== A5D7Q2, Ig-like domain-containing protein, Bos taurus ==

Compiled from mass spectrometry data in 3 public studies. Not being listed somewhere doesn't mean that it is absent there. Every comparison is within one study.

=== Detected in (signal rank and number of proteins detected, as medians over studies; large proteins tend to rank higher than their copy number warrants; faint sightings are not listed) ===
submandibular gland: rank 85 of 3100 (1 study)
blood plasma: rank 88 of 260 (1 study)
milk: rank 83 of 160 (1 study)